Title: Medicago truncatula nodules formed by a nifH mutant versus wild-type Sinorhizobium meliloti [1-152 of 2131]

Medicago truncatula A17 plants were inoculated either with wild-type Sinorhizobium meliloti 2011 or with a nifH::Tn5 mutant, and their nodules were compared. nifH encodes the iron protein of nitrogenase, so the mutant forms nodules but cannot fix nitrogen. It acts as a 'cheater' that the host is expected to sanction. Nodule extracts contain both plant and bacterial proteins.

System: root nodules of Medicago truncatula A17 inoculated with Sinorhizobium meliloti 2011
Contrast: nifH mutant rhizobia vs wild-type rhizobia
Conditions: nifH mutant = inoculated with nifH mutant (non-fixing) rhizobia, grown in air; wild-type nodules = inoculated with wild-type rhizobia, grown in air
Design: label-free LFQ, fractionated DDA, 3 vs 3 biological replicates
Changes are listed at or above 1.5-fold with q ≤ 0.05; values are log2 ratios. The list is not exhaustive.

Of 12039 proteins compared, 792 were higher and 1339 lower in “nifH mutant” than in “wild-type nodules”.

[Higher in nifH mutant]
ID:35967978, Putative L-sorbosone dehydrogenase (sndh) protein from Sinorhizobium meliloti: +13.1, 3/3 agree, q=6e-07
cyaF3, putative adenylate/guanylate cyclase from Sinorhizobium meliloti: +5.7, 3/3 agree, q=0.0009
bioM, Biotin ABC transporter,ATP-binding component from Sinorhizobium meliloti: +3.8, 3/3 agree, q=3e-06
11445033, Purple acid phosphatase [G7JSI6] from Medicago truncatula: +3.4, 3/3 agree, q=0.0003
11416083, Carboxypeptidase [G7IU67] from Medicago truncatula: +3.3, 3/3 agree, q=5e-06
ID:35916650, Hypothetical protein from Sinorhizobium meliloti: +3.3, 3/3 agree, q=3e-05
11442012, Purple acid phosphatase [G7L615] from Medicago truncatula: +3.2, 3/3 agree, q=0.0007
11436933, Barwin-related endoglucanase [Q2HRD8] from Medicago truncatula: +2.9, 3/3 agree, q=0.003
25492383, Carboxypeptidase [A0A072ULM8] from Medicago truncatula: +2.9, 3/3 agree, q=0.0002
ID:35937055, Putative pentose monosaccharide ABC transporter,periplasmic solute-binding protein from Sinorhizobium meliloti: +2.8, 3/3 agree, q=0.0007
MTR_6g070890, Late embryogenesis abundant protein [G7KQ92] from Medicago truncatula: +2.7, 3/3 agree, q=0.0006
A0A072UFG3, GDSL-like lipase/acylhydrolase from Medicago truncatula: +2.6, 3/3 agree, q=0.0009
11438382, Lipase [G7KTB3] from Medicago truncatula: +2.6, 3/3 agree, q=0.006
11443836, Phospholipase A1 [G7IKB6] from Medicago truncatula: +2.6, 3/3 agree, q=0.002
MTR_2g039320, DUF4408 domain protein [A2Q545] from Medicago truncatula: +2.5, 3/3 agree, q=0.0003
ivdH, Putative isovaleryl-CoA dehydrogenase from Sinorhizobium meliloti: +2.5, 2/2 agree, q=0.008
11422141, Putative ribonuclease T(2) [G7KFA3] from Medicago truncatula: +2.4, 3/3 agree, q=0.0009
A0A072VQB3, Homocysteine S-methyltransferase-like protein from Medicago truncatula: +2.3, 3/3 agree, q=0.004
ID:35915981, Hypothetical protein from Sinorhizobium meliloti: +2.3, 3/3 agree, q=9e-05
B7FMC3, Uncharacterized protein from Medicago truncatula: +2.3, 3/3 agree, q=0.0005
25496603, Plant/F12B17-70 protein [A0A072UA46] from Medicago truncatula: +2.3, 3/3 agree, q=0.0001
25489717, Chalcone and stilbene synthase family protein [A0A072V123] from Medicago truncatula: +2.3, 3/3 agree, q=0.02
25482526, Caleosin [B7FI43] from Medicago truncatula: +2.3, 3/3 agree, q=9e-05
11421149, UPF0481 plant-like protein [G7KS17] from Medicago truncatula: +2.2, 2/2 agree, q=0.002
ID:35968849, Conserved hypothetical transmembrane protein,signal peptide from Sinorhizobium meliloti: +2.2, 3/3 agree, q=0.001
11409535, Beta-galactosidase [G7JPE5] from Medicago truncatula: +2.1, 3/3 agree, q=0.0006
nthA, putative nitrile hydratase subunit alpha protein from Sinorhizobium meliloti: +2.0, 3/3 agree, q=0.0008
11411447, Putative ribonuclease T(2) [G7KFA7] from Medicago truncatula: +2.0, 3/3 agree, q=0.0005
MTR_0116s0090, Viral movement protein [A0A072THJ7] from Medicago truncatula: +2.0, 3/3 agree, q=0.0009
11421498, Putative amino acid transporter, transmembrane domain-containing protein [G7II25] from Medicago truncatula: +2.0, 3/3 agree, q=0.0001
G7IYY1, Receptor-like serine/threonine-protein kinase from Medicago truncatula: +2.0, 3/3 agree, q=0.03
25492382, Carboxypeptidase [A0A072UJW1] from Medicago truncatula: +1.9, 3/3 agree, q=0.001
11420203, Chitinase [G7KL79] from Medicago truncatula: +1.9, 3/3 agree, q=0.0003
25481871, Uncharacterized protein [I3S7F1] from Medicago truncatula: +1.9, 3/3 agree, q=0.009
11416307, Endoplasmic reticulum-based factor for assembly of V-ATPase [G8A2K5] from Medicago truncatula: +1.9, 2/2 agree, q=0.01
11445948, Papain family cysteine protease [G7JVY2] from Medicago truncatula: +1.9, 3/3 agree, q=0.0003
G7LEB3, Carboxypeptidase from Medicago truncatula: +1.9, 3/3 agree, q=0.0002
11405627, Ammonium transporter [G7KSC5] from Medicago truncatula: +1.9, 3/3 agree, q=0.003
25491098, Glutathione S-transferase, amino-terminal domain protein [I3SI44] from Medicago truncatula: +1.9, 3/3 agree, q=0.005
G7JPD2, RNA helicase from Medicago truncatula: +1.9, 3/3 agree, q=0.0006
25492799, 1-phosphatidylinositol phosphodiesterase-like protein [A0A072UL89] from Medicago truncatula: +1.9, 3/3 agree, q=0.0009
I3SNR4, NAD(P)-binding rossmann-fold protein from Medicago truncatula: +1.8, 3/3 agree, q=0.001
11413367, Costars family protein abracl protein [G7JV45] from Medicago truncatula: +1.8, 3/3 agree, q=0.005
11417871, Putative small VCP/p97-interacting protein [G7ICB5] from Medicago truncatula: +1.8, 3/3 agree, q=0.02
25486003, Uncharacterized protein [A0A072VEM8] from Medicago truncatula: +1.8, 3/3 agree, q=0.01
amtB, putative ammonium transporter from Sinorhizobium meliloti: +1.8, 2/2 agree, q=0.004
ID:35937718, Putative sugar uptake ABC transporter periplasmic solute-binding protein precursor from Sinorhizobium meliloti: +1.8, 3/3 agree, q=0.001
ID:35937121, Putative galactoside ABC transporter,periplasmic solute-binding protein from Sinorhizobium meliloti: +1.7, 3/3 agree, q=0.0002
A0A072U0W8, Putative serine incorporator/TMS membrane protein from Medicago truncatula: +1.7, 2/2 agree, q=0.006
ID:35934812, putative transcriptional regulator from Sinorhizobium meliloti: +1.7, 3/3 agree, q=0.0009
G7IVK6, Phenylcoumaran benzylic ether reductase-like protein from Medicago truncatula: +1.7, 3/3 agree, q=0.0006
11439545, Spermidine hydroxycinnamoyl transferase [G7L0F4] from Medicago truncatula: +1.7, 3/3 agree, q=0.02
MTR_4g036150, Zinc-binding dehydrogenase family oxidoreductase [G7JRE8] from Medicago truncatula: +1.7, 3/3 agree, q=0.002
25485680, Glutathione S-transferase [A0A072VR29] from Medicago truncatula: +1.7, 3/3 agree, q=0.001
MTR_4g031380, Nodule Cysteine-Rich (NCR) secreted peptide [G7JLZ2] from Medicago truncatula: +1.7, 3/3 agree, q=0.006
11405272, Papain family cysteine protease [G7ITE7] from Medicago truncatula: +1.7, 3/3 agree, q=0.003
ID:35965501, Putative pit accessory protein from Sinorhizobium meliloti: +1.6, 3/3 agree, q=0.0003
25501675, Methylesterase [A0A072TUI1] from Medicago truncatula: +1.6, 3/3 agree, q=0.001
MTR_7g025130, Cysteine/histidine-rich C1 domain protein [A2Q6B0] from Medicago truncatula: +1.6, 3/3 agree, q=0.0009
G7IRJ1, Cellulose synthase H1-like protein from Medicago truncatula: +1.6, 3/3 agree, q=0.002
G7ID90, Putative nuclease S(1) from Medicago truncatula: +1.6, 3/3 agree, q=0.0006
ID:35966484, Hypothetical protein from Sinorhizobium meliloti: +1.6, 3/3 agree, q=0.0007
25492780, Plasma-membrane choline transporter family protein [A0A072ULD0] from Medicago truncatula: +1.6, 3/3 agree, q=0.001
25493693, Cytochrome P450 family 71 protein [A0A072V0V4] from Medicago truncatula: +1.5, 3/3 agree, q=0.008
25493193, Cytochrome P450 family 71 protein [A0A072UN28] from Medicago truncatula: +1.5, 3/3 agree, q=0.003
11430286, Papain family cysteine protease [G7JXJ7] from Medicago truncatula: +1.5, 3/3 agree, q=0.0005
25482242, Peptide/nitrate transporter plant [A0A072VQ73] from Medicago truncatula: +1.5, 3/3 agree, q=0.01
11443098, Plant acid phosphatase [G7KQI1] from Medicago truncatula: +1.5, 2/2 agree, q=0.002
ID:35968319, Hypothetical protein signal peptide from Sinorhizobium meliloti: +1.5, 3/3 agree, q=0.0004
11427516, Calcium-dependent lipid-binding (CaLB domain) family protein [G7KBR2] from Medicago truncatula: +1.5, 3/3 agree, q=0.0009
11440541, Chitinase (Class Ib) / Hevein [G7LA76] from Medicago truncatula: +1.5, 3/3 agree, q=0.001
G7JEA0, Putative alpha,alpha-trehalose-phosphate synthase (UDP-forming), Trehalose-phosphatase from Medicago truncatula: +1.5, 3/3 agree, q=0.02
11445937, Putative transcription factor WRKY family [G7JGC0] from Medicago truncatula: +1.5, 3/3 agree, q=0.008
11438753, Plant intracellular ras-group-related LRR protein [G7IIC0] from Medicago truncatula: +1.5, 3/3 agree, q=0.01
25496896, Late embryogenesis abundant protein [A0A072UDC6] from Medicago truncatula: +1.5, 3/3 agree, q=0.009
11443589, Papain family cysteine protease [G7JPY3] from Medicago truncatula: +1.5, 3/3 agree, q=0.002

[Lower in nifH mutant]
ID:35966905, putative transmembrane protein from Sinorhizobium meliloti: -9.3, 3/3 agree, q=3e-05
ID:35969145, Putative arginine ABC transporter,periplasmic solute-binding component from Sinorhizobium meliloti: -6.9, 3/3 agree, q=2e-05
ID:35968438, Omega-amino acid--pyruvate aminotransferase from Sinorhizobium meliloti: -6.8, 2/2 agree, q=0.002
ID:35967987, ABC transporter,periplasmic solute-binding component from Sinorhizobium meliloti: -6.7, 3/3 agree, q=6e-05
choV, Putative choline ABC transporter,ATP-binding component from Sinorhizobium meliloti: -6.6, 2/2 agree, q=0.0007
ID:35966816, putative signal peptide protein from Sinorhizobium meliloti: -5.7, 3/3 agree, q=2e-05
ID:35934542, Putative TRAP-type quinic acid transporter,periplasmic solute-binding protein from Sinorhizobium meliloti: -5.5, 3/3 agree, q=5e-06
nifH, NifH nitrogenase iron protein from Sinorhizobium meliloti: -5.2, 3/3 agree, q=5e-06
nifD, NifD nitrogenase molybdenum-iron protein alpha chain from Sinorhizobium meliloti: -5.2, 3/3 agree, q=8e-07
phoX, Monomeric alkaline phosphatase from Sinorhizobium meliloti: -5.1, 3/3 agree, q=3e-05
phoD, Phosphate uptake ABC transporter periplasmic solute-binding protein precursor from Sinorhizobium meliloti: -5.1, 3/3 agree, q=2e-06
phoT, Phosphate uptake ABC transporter permease from Sinorhizobium meliloti: -4.9, 2/2 agree, q=0.0007
nifK, NifK nitrogenase molybdenum-iron protein beta chain from Sinorhizobium meliloti: -4.7, 3/3 agree, q=6e-07
pstS, Phosphate binding periplasmic protein from Sinorhizobium meliloti: -4.5, 3/3 agree, q=3e-06
ID:35936585, Hypothetical protein from Sinorhizobium meliloti: -3.8, 3/3 agree, q=3e-06
fdxB, FdxB ferredoxin III from Sinorhizobium meliloti: -3.7, 3/3 agree, q=3e-06
hmgA, Homogentisate 1,2-dioxygenase from Sinorhizobium meliloti: -3.6, 3/3 agree, q=6e-05
phoE, Phosphate uptake ABC transporter permease from Sinorhizobium meliloti: -3.6, 3/3 agree, q=0.003
ID:35967690, Putative ABC transporter ATP-binding transmembrane transmembrane protein from Sinorhizobium meliloti: -3.6, 3/3 agree, q=8e-07
25486412, Receptor-like kinase from Medicago truncatula: -3.5, 2/2 agree, q=0.0009
ID:35937400, hypothetical protein from Sinorhizobium meliloti: -3.2, 3/3 agree, q=0.002
nifX, NifX iron-molybdenum cluster-binding protein from Sinorhizobium meliloti: -3.2, 3/3 agree, q=1e-05
pdh, Pyruvate dehydrogenase (acetyl-transferring) from Sinorhizobium meliloti: -3.1, 3/3 agree, q=8e-05
ID:35969138, hypothetical protein from Sinorhizobium meliloti: -2.9, 2/2 agree, q=0.002
phnM, Putative hydrolase from Sinorhizobium meliloti: -2.8, 3/3 agree, q=1e-05
nifE, NifE nitrogenase molybdenum-cofactor synthesis protein from Sinorhizobium meliloti: -2.8, 3/3 agree, q=7e-05
gcvH, putative glycine cleavage system H from Sinorhizobium meliloti: -2.8, 3/3 agree, q=0.0001
11421742, Calmodulin-like protein 5 from Medicago truncatula: -2.8, 3/3 agree, q=7e-05
A0A072UXM4, Asparagine synthetase [glutamine-hydrolyzing] from Medicago truncatula: -2.7, 3/3 agree, q=2e-05
MTR_4g066270, Nodule Cysteine-Rich (NCR) secreted peptide from Medicago truncatula: -2.7, 3/3 agree, q=0.001
phnL, Putative phosphonate uptake ABC transporter ATP-binding protein from Sinorhizobium meliloti: -2.6, 2/2 agree, q=0.0008
ID:35965499, hypothetical protein from Sinorhizobium meliloti: -2.6, 2/2 agree, q=0.001
MTR_1g042940, Nodule Cysteine-Rich (NCR) secreted peptide from Medicago truncatula: -2.6, 3/3 agree, q=0.005
25494612, Matrix metalloproteinase from Medicago truncatula: -2.6, 3/3 agree, q=6e-05
MTR_4g088255, Late nodulin from Medicago truncatula: -2.6, 2/2 agree, q=0.005
25482166, Ornithine carbamoyltransferase from Medicago truncatula: -2.5, 3/3 agree, q=0.04
ppk, Putative polyphosphate kinase from Sinorhizobium meliloti: -2.5, 3/3 agree, q=4e-05
11410637, Disease resistance protein RGA4 from Medicago truncatula: -2.4, 3/3 agree, q=0.003
CAML1, Calmodulin-like protein 1 from Medicago truncatula: -2.4, 3/3 agree, q=3e-05
ID:35935693, hypothetical protein from Sinorhizobium meliloti: -2.4, 2/2 agree, q=0.0002
MTR_7g063420, Nodule Cysteine-Rich (NCR) secreted peptide from Medicago truncatula: -2.4, 3/3 agree, q=0.002
MTR_3g012380, Nodule Cysteine-Rich (NCR) secreted peptide from Medicago truncatula: -2.3, 3/3 agree, q=0.01
MTR_3g025420, Nodule Cysteine-Rich (NCR) secreted peptide from Medicago truncatula: -2.3, 3/3 agree, q=0.002
25498588, Delta-1-pyrroline-5-carboxylate synthase from Medicago truncatula: -2.3, 3/3 agree, q=6e-05
MTR_3g031340, Nodule Cysteine-Rich (NCR) secreted peptide from Medicago truncatula: -2.3, 2/2 agree, q=0.001
ID:35937682, hypothetical protein from Sinorhizobium meliloti: -2.3, 3/3 agree, q=0.0002
MTR_6g463200, Nodule Cysteine-Rich (NCR) secreted peptide from Medicago truncatula: -2.3, 3/3 agree, q=3e-05
G7LE68, Phosphoethanolamine N-methyltransferase from Medicago truncatula: -2.2, 3/3 agree, q=5e-05
11435455, Eukaryotic aspartyl protease family protein from Medicago truncatula: -2.2, 3/3 agree, q=0.005
ID:35938216, Alkanesulfonate monooxygenase from Sinorhizobium meliloti: -2.2, 2/2 agree, q=0.002
mcpZ, putative methyl-accepting chemotaxis protein from Sinorhizobium meliloti: -2.2, 2/2 agree, q=0.003
MTR_3g055490, Calmodulin from Medicago truncatula: -2.2, 3/3 agree, q=0.003
ald, putative alanine dehydrogenase oxidoreductase from Sinorhizobium meliloti: -2.2, 3/3 agree, q=0.0001
ID:35934762, hypothetical protein from Sinorhizobium meliloti: -2.2, 2/2 agree, q=0.001
phnN, Guanylate kinase,regulates hmgA from Sinorhizobium meliloti: -2.2, 3/3 agree, q=0.002
MTR_6g044562, Nodule Cysteine-Rich (NCR) secreted peptide from Medicago truncatula: -2.1, 3/3 agree, q=0.0004
MTR_0054s0190, Nodule Cysteine-Rich (NCR) secreted peptide from Medicago truncatula: -2.1, 3/3 agree, q=0.0006
MTR_4g056320, Legume lectin beta domain protein from Medicago truncatula: -2.1, 3/3 agree, q=0.001
cysD, Putative sulfate adenylate transferase subunit 2 cysteine biosynthesis protein from Sinorhizobium meliloti: -2.1, 3/3 agree, q=0.0004
MTR_7g007940, Nodule Cysteine-Rich (NCR) secreted peptide from Medicago truncatula: -2.1, 2/2 agree, q=0.003
ribH2, Putative 6,7-dimethyl-8-ribityllumazine synthase from Sinorhizobium meliloti: -2.1, 2/2 agree, q=0.0008
pstC, Phosphate transport system permease from Sinorhizobium meliloti: -2.1, 3/3 agree, q=0.0009
11420195, Kunitz type trypsin inhibitor / miraculin from Medicago truncatula: -2.1, 3/3 agree, q=7e-05
MTR_4g060370, Late nodulin from Medicago truncatula: -2.0, 3/3 agree, q=0.0002
smoS, putative sorbitol dehydrogenase (L-iditol 2-dehydrogenase) from Sinorhizobium meliloti: -2.0, 3/3 agree, q=0.001
ID:35966074, Putative arsenate reductase from Sinorhizobium meliloti: -2.0, 3/3 agree, q=0.002
MTR_6g055160, Nodule Cysteine-Rich (NCR) secreted peptide from Medicago truncatula: -2.0, 3/3 agree, q=0.03
ID:35969104, hypothetical protein from Sinorhizobium meliloti: -2.0, 3/3 agree, q=9e-05
ID:35967850, putative L-amidase from Sinorhizobium meliloti: -2.0, 2/2 agree, q=0.002
ID:35935140, Hypothetical protein from Sinorhizobium meliloti: -2.0, 2/2 agree, q=0.01
25487948, Embryo-specific 3 from Medicago truncatula: -1.9, 3/3 agree, q=0.001
MTR_5g062510, Nodule Cysteine-Rich (NCR) secreted peptide from Medicago truncatula: -1.9, 3/3 agree, q=0.0005
exoN, UDPglucose pyrophosphorylase from Sinorhizobium meliloti: -1.9, 3/3 agree, q=0.0003
ID:35935441, Putative transcriptional regulator from Sinorhizobium meliloti: -1.9, 3/3 agree, q=0.0009
MTR_3g053570, Nodule Cysteine-Rich (NCR) secreted peptide from Medicago truncatula: -1.9, 2/2 agree, q=0.001
cspA7, CspA7 cold shock protein from Sinorhizobium meliloti: -1.9, 3/3 agree, q=0.0009

Nitrogenase subunits NifH, NifD and NifK, together with NifX, NifE and the ferredoxin FdxB, are much lower. This is expected when a transposon sits in nifH, because insertions are usually polar on downstream genes of the same operon. Bacterial phosphate uptake components (PstS, PhoD, PhoT, PhoE) and the alkaline phosphatase PhoX also fall, while host purple acid phosphatases, carboxypeptidases and lipases rise; changes in bacterial proteins partly reflect fewer or less developed bacteroids in sanctioned nodules.